npp-12 (Nuclear Pore complex Protein) in Caenorhabditis elegans

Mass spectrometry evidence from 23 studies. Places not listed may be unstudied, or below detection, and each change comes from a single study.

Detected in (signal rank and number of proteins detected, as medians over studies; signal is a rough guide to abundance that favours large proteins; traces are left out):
- young adult | no. 270 of 4900 (3 studies, 110 to 610)
- gonad | no. 230 of 2500 (1 study)
- adult worm | no. 450 of 2100 (1 study)
- larva | no. 640 of 3300 (1 study)
- dauer larva | no. 820 of 3100 (1 study)
- germline | no. 400 of 720 (1 study)
- whole animal | no. 1100 of 4700 (4 studies, 580 to 1900)
- whole worm | no. 660 of 1400 (1 study)
- whole organism | no. 1300 of 4100 (6 studies, 1100 to 1600)
- whole body | no. 1500 of 5100 (4 studies, 1100 to 1700)
- intestine | no. 1400 of 2200 (1 study)

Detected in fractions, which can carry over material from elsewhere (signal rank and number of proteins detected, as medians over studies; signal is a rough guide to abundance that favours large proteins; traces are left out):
- whole animal, insoluble fraction | no. 500 of 3900 (1 study)
- whole animal, polysomes | no. 500 of 2900 (1 study)

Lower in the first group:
- whole adult C. elegans worms; daf-2(e1370) vs wild type, both at day 15 of adulthood: 2.1-fold (n=4)

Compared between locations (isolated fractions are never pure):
- Caenorhabditis elegans; gonad vs intestine, single-worm tissue: 21-fold higher (n=6)
- Caenorhabditis elegans; gonad vs intestine, tissue pooled from five worms: 3.6-fold higher (n=4)
- Caenorhabditis elegans; gonad vs intestine: 16-fold higher (n=3)